## Pseudomonas aeruginosa lpxL (Lipid A biosynthesis acyltransferase) [Q9HYZ8]

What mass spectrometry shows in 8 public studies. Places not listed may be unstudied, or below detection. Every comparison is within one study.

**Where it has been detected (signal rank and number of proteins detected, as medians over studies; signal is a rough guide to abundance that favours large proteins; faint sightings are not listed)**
* cultured cells (Pseudomonas aeruginosa with Pseudomonas phage WCHPA-P1) [no. 1600 of 3400 (1 study)]
* cultured cells (Pseudomonas aeruginosa with Pseudomonas phage phiKZ) [no. 1600 of 3000 (2 studies, 1500 to 1700)]
* cultured cells [no. 1900 of 3800 (5 studies, 1400 to 2600)]

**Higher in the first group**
* Pseudomonas aeruginosa clinical isolate LESB58 grown in cation-adjusted Mueller-Hinton broth; carbenicillin (4 h) vs untreated 4 h control: 2.1-fold (n=4)
* Pseudomonas aeruginosa cultured in LB medium to early stationary phase; oxaborole-resistant mutant 5 vs wild type: 2.2-fold (n=4)
* Pseudomonas aeruginosa cultured in LB medium to early stationary phase; oxaborole-resistant mutant 7 vs wild type: 2.4-fold (n=4)
* Pseudomonas aeruginosa cultured in LB medium to early stationary phase; oxaborole-resistant mutant 10 vs wild type: 2.3-fold (n=4)
* Pseudomonas aeruginosa cultured in LB medium to early stationary phase; oxaborole-resistant mutant 11 vs wild type: 2.4-fold (n=4)